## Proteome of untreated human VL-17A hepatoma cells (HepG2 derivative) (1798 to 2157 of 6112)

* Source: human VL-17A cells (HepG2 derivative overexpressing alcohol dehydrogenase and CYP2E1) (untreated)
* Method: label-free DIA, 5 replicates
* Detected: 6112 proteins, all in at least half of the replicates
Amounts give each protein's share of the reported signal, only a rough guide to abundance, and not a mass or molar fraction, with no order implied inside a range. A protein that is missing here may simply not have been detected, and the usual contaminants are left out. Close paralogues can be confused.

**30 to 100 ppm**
gene	name
ABCB1	ATP-dependent translocase ABCB1
ABCC1	Multidrug resistance-associated protein 1
ACO1	Cytoplasmic aconitate hydratase
ACP2	Lysosomal acid phosphatase
ACTL6A	Actin-like protein 6A
ACYP1	Acylphosphatase-1
ADK	Adenosine kinase
AGFG1	Arf-GAP domain and FG repeat-containing protein 1
AHCTF1	Protein ELYS
AKAP1	A-kinase anchor protein 1, mitochondrial
ALDH3A2	Aldehyde dehydrogenase family 3 member A2
ALDH9A1	4-trimethylaminobutyraldehyde dehydrogenase
ALG5	Dolichyl-phosphate beta-glucosyltransferase
AMFR	E3 ubiquitin-protein ligase AMFR
AP3D1	AP-3 complex subunit delta-1
APEH	Acylamino-acid-releasing enzyme
APP	Amyloid-beta precursor protein
ARFGAP1	ADP-ribosylation factor GTPase-activating protein 1
ARG2	Arginase-2, mitochondrial
ARID1A	AT-rich interactive domain-containing protein 1A
ARID3A	AT-rich interactive domain-containing protein 3A
ARPC4	Actin-related protein 2/3 complex subunit 4
ASH2L	Set1/Ash2 histone methyltransferase complex subunit ASH2
ASNS	Asparagine synthetase [glutamine-hydrolyzing]
ATP5PB	ATP synthase peripheral stalk subunit b, mitochondrial
ATP6V0A1	V-type proton ATPase 116 kDa subunit a 1
ATP6V1H	V-type proton ATPase subunit H
BABAM1	BRISC and BRCA1-A complex member 1
BAIAP2L1	BAR/IMD domain-containing adapter protein 2-like 1
BCAS3	BCAS3 microtubule associated cell migration factor
BCL2L1	Bcl-2-like protein 1
BUD23	18S rRNA (guanine-N(7))-methyltransferase
BZW2	eIF5-mimic protein 1
C1orf122	Uncharacterized protein C1orf122
C3	Complement C3
CAP2	Adenylyl cyclase-associated protein 2
CAPN2	Calpain-2 catalytic subunit
CARM1	Histone-arginine methyltransferase CARM1
CBX8	Chromobox protein homolog 8
CCDC124	Coiled-coil domain-containing protein 124
CCDC22	Coiled-coil domain-containing protein 22
CCDC51	Mitochondrial potassium channel
CCDC93	Coiled-coil domain-containing protein 93
CCNB1	G2/mitotic-specific cyclin-B1
CDK11B	Cyclin-dependent kinase 11B
CEMIP2	Cell surface hyaluronidase CEMIP2
CEP43	Centrosomal protein 43
CEPT1	Choline/ethanolaminephosphotransferase 1
CERS2	Ceramide synthase 2
CHD2	Chromodomain-helicase-DNA-binding protein 2
CHDH	Choline dehydrogenase, mitochondrial
CHERP	Calcium homeostasis endoplasmic reticulum protein
CHMP5	Charged multivesicular body protein 5
CHORDC1	Cysteine and histidine-rich domain-containing protein 1
CHRAC1	Chromatin accessibility complex protein 1
CKS1B	Cyclin-dependent kinases regulatory subunit 1
CLCC1	Chloride channel CLIC-like protein 1
CLIP1	CAP-Gly domain-containing linker protein 1
CLPP	ATP-dependent Clp protease proteolytic subunit, mitochondrial
CLU	Clusterin
CMBL	Carboxymethylenebutenolidase homolog
CNBP	CCHC-type zinc finger nucleic acid binding protein
COA7	Cytochrome c oxidase assembly factor 7
COMT	Catechol O-methyltransferase
COPE	Coatomer subunit epsilon
CPSF1	Cleavage and polyadenylation specificity factor subunit 1
CPSF2	Cleavage and polyadenylation specificity factor subunit 2
CPSF3	Cleavage and polyadenylation specificity factor subunit 3
CPT2	Carnitine O-palmitoyltransferase 2, mitochondrial
CRK	Adapter molecule crk
CST3	Cystatin-C
CTBP1	C-terminal-binding protein 1
CTNNBL1	Beta-catenin-like protein 1
CTPS2	CTP synthase 2
CUL3	Cullin-3
CYP51A1	Lanosterol 14-alpha demethylase
CYRIB	CYFIP-related Rac1 interactor B
DBNL	Drebrin-like protein
DDAH2	Putative hydrolase DDAH2
DDX24	ATP-dependent RNA helicase DDX24
DDX28	Probable ATP-dependent RNA helicase DDX28
DDX50	ATP-dependent RNA helicase DDX50
DDX51	ATP-dependent RNA helicase DDX51
DDX54	ATP-dependent RNA helicase DDX54
DDX6	Probable ATP-dependent RNA helicase DDX6
DERPC	Decreased expression in renal and prostate cancer protein
DHX33	ATP-dependent RNA helicase DHX33
DLG1	Disks large homolog 1
DNAH6	Dynein axonemal heavy chain 6
DNAJB11	DnaJ homolog subfamily B member 11
DNAJB4	DnaJ homolog subfamily B member 4
DNAJC1	DnaJ homolog subfamily C member 1
DNAJC19	Mitochondrial import inner membrane translocase subunit TIM14
DNAJC21	DnaJ homolog subfamily C member 21
DNAJC9	DnaJ homolog subfamily C member 9
DNM1L	Dynamin-1-like protein
DNMT1	DNA (cytosine-5)-methyltransferase 1
DNTTIP1	Deoxynucleotidyltransferase terminal-interacting protein 1
DRG2	Developmentally-regulated GTP-binding protein 2
EDC3	Enhancer of mRNA-decapping protein 3
EHBP1	EH domain-binding protein 1
ELOC	Elongin-C
EMC7	Endoplasmic reticulum membrane protein complex subunit 7
EMD	Emerin
ENSA	Alpha-endosulfine
EP300	Histone acetyltransferase p300
EPHB4	Ephrin type-B receptor 4
ESRP2	Epithelial splicing regulatory protein 2
EVA1A	Protein eva-1 homolog A
EXOC5	Exocyst complex component 5
EXOSC8	Exosome complex component RRP43
FAHD1	Oxaloacetate tautomerase FAHD1, mitochondrial
FAM133B	Protein FAM133B
FBXO2	F-box only protein 2
FECH	Ferrochelatase, mitochondrial
FILIP1L	Filamin A-interacting protein 1-like
FLOT1	Flotillin-1
FOXK2	Forkhead box protein K2
FRG1	Protein FRG1
GALK1	Galactokinase
GAMT	Guanidinoacetate N-methyltransferase
GARS1	Glycine--tRNA ligase
GCSH	Glycine cleavage system H protein, mitochondrial
GDI1	Rab GDP dissociation inhibitor alpha
GEMIN5	Gem-associated protein 5
GLRX3	Glutaredoxin-3
GLRX5	Glutaredoxin-related protein 5, mitochondrial
GNG5	Guanine nucleotide-binding protein G(I)/G(S)/G(O) subunit gamma-5
GNL2	Nucleolar GTP-binding protein 2
GOLGA4	Golgin subfamily A member 4
GOPC	Golgi-associated PDZ and coiled-coil motif-containing protein
GTF2B	Transcription initiation factor IIB
GTF2F1	General transcription factor IIF subunit 1
GTF3C1	General transcription factor 3C polypeptide 1
GTF3C3	General transcription factor 3C polypeptide 3
GUK1	Guanylate kinase
H2BC18	Histone H2B type 2-F
HDGFL2	Hepatoma-derived growth factor-related protein 2
HEBP2	Heme-binding protein 2
HEXIM1	Protein HEXIM1
HGD	Homogentisate 1,2-dioxygenase
HINT2	Adenosine 5'-monophosphoramidase HINT2
HIP1R	Huntingtin-interacting protein 1-related protein
HK2	Hexokinase-2
HMOX1	Heme oxygenase 1
HNRNPDL	Heterogeneous nuclear ribonucleoprotein D-like
HPRT1	Hypoxanthine-guanine phosphoribosyltransferase
HSBP1	Heat shock factor-binding protein 1
HTATSF1	17S U2 SnRNP complex component HTATSF1
IGF1R	Insulin-like growth factor 1 receptor
ILVBL	2-hydroxyacyl-CoA lyase 2
IMP3	U3 small nucleolar ribonucleoprotein protein IMP3
IQGAP2	Ras GTPase-activating-like protein IQGAP2
IRF2BP1	Interferon regulatory factor 2-binding protein 1
ISOC1	Isochorismatase domain-containing protein 1
ITGA2	Integrin alpha-2
ITPK1	Inositol-tetrakisphosphate 1-kinase
KARS1	Lysine--tRNA ligase
KIF11	Kinesin-like protein KIF11
KRAS	GTPase KRas
LAMB1	Laminin subunit beta-1
LAMC1	Laminin subunit gamma-1
LARP1	La-related protein 1
LARP7	La-related protein 7
LEMD2	LEM domain-containing protein 2
LIG1	DNA ligase 1
LITAF	Lipopolysaccharide-induced tumor necrosis factor-alpha factor
LNPK	Endoplasmic reticulum junction formation protein lunapark
LRRC20	Leucine-rich repeat-containing protein 20
MAGT1	Dolichyl-diphosphooligosaccharide--protein glycosyltransferase subunit MAGT1
MAN1A1	Mannosyl-oligosaccharide 1,2-alpha-mannosidase IA
MAOB	Amine oxidase [flavin-containing] B
MAP1B	Microtubule-associated protein 1B
MAP7D1	MAP7 domain-containing protein 1
MBD2	Methyl-CpG-binding domain protein 2
MCM6	DNA replication licensing factor MCM6
ME2	NAD-dependent malic enzyme, mitochondrial
MGMT	Methylated-DNA--protein-cysteine methyltransferase
MIA2	Melanoma inhibitory activity protein 2
MIDEAS	Mitotic deacetylase-associated SANT domain protein
MKI67	Proliferation marker protein Ki-67
MPHOSPH6	M-phase phosphoprotein 6
MRPL2	Large ribosomal subunit protein uL2m
MRPL27	Large ribosomal subunit protein bL27m
MRPL28	Large ribosomal subunit protein bL28m
MRPL34	Large ribosomal subunit protein bL34m
MRPL52	Large ribosomal subunit protein mL52
MRPL53	Large ribosomal subunit protein mL53
MRPS26	Small ribosomal subunit protein mS26
MSH6	DNA mismatch repair protein Msh6
MSI2	RNA-binding protein Musashi homolog 2
MT-ATP8	ATP synthase F(0) complex subunit 8
MYH3	Myosin-3
MYL2	Myosin regulatory light chain 2, ventricular/cardiac muscle isoform
MYO1C	Unconventional myosin-Ic
NADK2	NAD kinase 2, mitochondrial
NAE1	NEDD8-activating enzyme E1 regulatory subunit
NCK1	SH2/SH3 adapter protein NCK1
NDUFA12	NADH dehydrogenase [ubiquinone] 1 alpha subcomplex subunit 12
NDUFA13	NADH dehydrogenase [ubiquinone] 1 alpha subcomplex subunit 13
NDUFAF7	Protein arginine methyltransferase NDUFAF7, mitochondrial
NDUFS6	NADH dehydrogenase [ubiquinone] iron-sulfur protein 6, mitochondrial
NEMF	Ribosome quality control complex subunit NEMF
NFYC	Nuclear transcription factor Y subunit gamma
NMNAT1	Nicotinamide/nicotinic acid mononucleotide adenylyltransferase 1
NOL10	Nucleolar protein 10
NSDHL	Sterol-4-alpha-carboxylate 3-dehydrogenase, decarboxylating
NSUN5	28S rRNA (cytosine-C(5))-methyltransferase
NT5DC1	5'-nucleotidase domain-containing protein 1
NUCB1	Nucleobindin-1
NUDCD2	NudC domain-containing protein 2
NUDT9	ADP-ribose pyrophosphatase, mitochondrial
NUMA1	Nuclear mitotic apparatus protein 1
NUMB	Protein numb homolog
NUP62	Nuclear pore glycoprotein p62
ODAD4	Outer dynein arm-docking complex subunit 4
OS9	Protein OS-9
OSBP	Oxysterol-binding protein 1
P3H3	Prolyl 3-hydroxylase 3
PARD3	Partitioning defective 3 homolog
PARD6B	Partitioning defective 6 homolog beta
PAXX	Protein PAXX
PBRM1	Protein polybromo-1
PDCD4	Programmed cell death protein 4
PDCD6	Programmed cell death protein 6
PDF	Peptide deformylase, mitochondrial
PDHX	Pyruvate dehydrogenase protein X component, mitochondrial
PDZK1	Na(+)/H(+) exchange regulatory cofactor NHE-RF3
PEG3	Paternally-expressed gene 3 protein
PHC2	Polyhomeotic-like protein 2
PHPT1	14 kDa phosphohistidine phosphatase
PIP4K2A	Phosphatidylinositol 5-phosphate 4-kinase type-2 alpha
PIPOX	Peroxisomal sarcosine oxidase
PISD	Phosphatidylserine decarboxylase proenzyme, mitochondrial
PLCG1	1-phosphatidylinositol 4,5-bisphosphate phosphodiesterase gamma-1
PLOD2	Procollagen-lysine,2-oxoglutarate 5-dioxygenase 2
PNO1	RNA-binding protein PNO1
POFUT1	GDP-fucose protein O-fucosyltransferase 1
POLD1	DNA polymerase delta catalytic subunit
POLDIP3	Polymerase delta-interacting protein 3
POLE3	DNA polymerase epsilon subunit 3
POLR2B	DNA-directed RNA polymerase II subunit RPB2
POLR2F	DNA-directed RNA polymerases I, II, and III subunit RPABC2
POLR3E	DNA-directed RNA polymerase III subunit RPC5
POLR3K	DNA-directed RNA polymerase III subunit RPC10
POLRMT	DNA-directed RNA polymerase, mitochondrial
POP4	Ribonuclease P protein subunit p29
PPIG	Peptidyl-prolyl cis-trans isomerase G
PPIL1	Peptidyl-prolyl cis-trans isomerase-like 1
PPT1	Palmitoyl-protein thioesterase 1
PRKAA1	5'-AMP-activated protein kinase catalytic subunit alpha-1
PRRC2B	Protein PRRC2B
PRRC2C	Protein PRRC2C
PSMB1	Proteasome subunit beta type-1
PSMB7	Proteasome subunit beta type-7
PSMD2	26S proteasome non-ATPase regulatory subunit 2
PTPN11	Tyrosine-protein phosphatase non-receptor type 11
PTPN23	Tyrosine-protein phosphatase non-receptor type 23
PTPRA	Receptor-type tyrosine-protein phosphatase alpha
PUM3	Pumilio homolog 3
PURB	Transcriptional regulator protein Pur-beta
PWP1	Periodic tryptophan protein 1 homolog
QDPR	Dihydropteridine reductase
QTRT1	Queuine tRNA-ribosyltransferase catalytic subunit 1
RAB3GAP1	Rab3 GTPase-activating protein catalytic subunit
RACGAP1	Rac GTPase-activating protein 1
RAD18	E3 ubiquitin-protein ligase RAD18
RBM10	RNA-binding protein 10
RBM27	RNA-binding protein 27
RBM28	RNA-binding protein 28
RBM38	RNA-binding protein 38
RBM5	RNA-binding protein 5
RFC5	Replication factor C subunit 5
RHOT2	Mitochondrial Rho GTPase 2
RIF1	Telomere-associated protein RIF1
RNF114	E3 ubiquitin-protein ligase RNF114
RNF126	E3 ubiquitin-protein ligase RNF126
RPAP3	RNA polymerase II-associated protein 3
RPUSD3	Mitochondrial mRNA pseudouridine synthase RPUSD3
RPUSD4	Pseudouridylate synthase RPUSD4, mitochondrial
RREB1	Ras-responsive element-binding protein 1
RSRC1	Serine/Arginine-related protein 53
RTF2	Replication termination factor 2
RTN4	Reticulon-4
S100A11	Protein S100-A11
SCAF1	Splicing factor, arginine/serine-rich 19
SCARB1	Scavenger receptor class B member 1
SCO1	Protein SCO1 homolog, mitochondrial
SEC61B	Protein transport protein Sec61 subunit beta
SEPTIN11	Septin-11
SEPTIN7	Septin-7
SF3A2	Splicing factor 3A subunit 2
SH3BP1	SH3 domain-binding protein 1
SH3GLB1	Endophilin-B1
SKP1	S-phase kinase-associated protein 1
SLC25A10	Mitochondrial dicarboxylate carrier
SMAD3	Mothers against decapentaplegic homolog 3
SMAP2	Stromal membrane-associated protein 2
SMC3	Structural maintenance of chromosomes protein 3
SMN1	Survival motor neuron protein
SNRNP27	U4/U6.U5 small nuclear ribonucleoprotein 27 kDa protein
SNW1	SNW domain-containing protein 1
SNX5	Sorting nexin-5
SPATA20	Spermatogenesis-associated protein 20
SPPL2A	Signal peptide peptidase-like 2A
SPTA1	Spectrin alpha chain, erythrocytic 1
SRBD1	S1 RNA-binding domain-containing protein 1
SSR1	Translocon-associated protein subunit alpha
STX12	Syntaxin-12
STX17	Syntaxin-17
STX18	Syntaxin-18
STX4	Syntaxin-4
STX5	Syntaxin-5
STXBP2	Syntaxin-binding protein 2
STXBP6	Syntaxin-binding protein 6
SULT1A3/SULT1A4	Sulfotransferase 1A3
SUPT4H1	Transcription elongation factor SPT4
SUPV3L1	ATP-dependent RNA helicase SUPV3L1, mitochondrial
TARS2	Threonine--tRNA ligase, mitochondrial
TCEAL4	Transcription elongation factor A protein-like 4
TECR	Very-long-chain enoyl-CoA reductase
TFB2M	Dimethyladenosine transferase 2, mitochondrial
THOC5	THO complex subunit 5
THUMPD1	THUMP domain-containing protein 1
TMED4	Transmembrane emp24 domain-containing protein 4
TRADD	Tumor necrosis factor receptor type 1-associated DEATH domain protein
TRMT6	tRNA (adenine(58)-N(1))-methyltransferase non-catalytic subunit TRM6
TRUB1	Pseudouridylate synthase TRUB1
TSNAX	Translin-associated protein X
TSPAN3	Tetraspanin-3
TTLL12	Tubulin--tyrosine ligase-like protein 12
TYMP	Thymidine phosphorylase
UBAP2L	Ubiquitin-associated protein 2-like
UBE2L3	Ubiquitin-conjugating enzyme E2 L3
UFC1	Ubiquitin-fold modifier-conjugating enzyme 1
UNC45A	Protein unc-45 homolog A
USP39	Ubiquitin carboxyl-terminal hydrolase 39
UTP11	Probable U3 small nucleolar RNA-associated protein 11
UTP14A	U3 small nucleolar RNA-associated protein 14 homolog A
UTP20	Small subunit processome component 20 homolog
VAMP8	Vesicle-associated membrane protein 8
VPS37C	Vacuolar protein sorting-associated protein 37C
VSNL1	Visinin-like protein 1
WASH6P	WAS protein family homolog 6
WBP11	WW domain-binding protein 11
WDR33	pre-mRNA 3' end processing protein WDR33
WDR36	WD repeat-containing protein 36
WDR70	WD repeat-containing protein 70
WWP2	NEDD4-like E3 ubiquitin-protein ligase WWP2
XAB2	Pre-mRNA-splicing factor SYF1
YES1	Tyrosine-protein kinase Yes
YLPM1	YLP motif-containing protein 1
YME1L1	ATP-dependent zinc metalloprotease YME1L1
YTHDC1	YTH domain-containing protein 1
YY1	Transcriptional repressor protein YY1
ZC3H11A	Zinc finger CCCH domain-containing protein 11A
ZGPAT	Zinc finger CCCH-type with G patch domain-containing protein
ZHX2	Zinc fingers and homeoboxes protein 2
ZNF622	Cytoplasmic 60S subunit biogenesis factor ZNF622
ZNF689	Zinc finger protein 689